== I79_025481 (Tight junction protein ZO-2) in Cricetulus griseus ==

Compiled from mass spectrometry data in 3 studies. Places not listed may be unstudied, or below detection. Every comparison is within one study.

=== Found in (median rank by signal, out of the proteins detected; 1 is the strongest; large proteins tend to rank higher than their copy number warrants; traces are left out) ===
* CHO-K1GS cells	no. 1700 of 4700 (1 study)
* CHO-K1 cells	no. 1800 of 4400 (3 studies, 1400 to 2400)

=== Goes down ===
* non-antibody-producing CHO-K1GS cells grown in shake-flask culture | stationary phase (168 h) vs exponential growth phase (96 h) | 2× (n=4)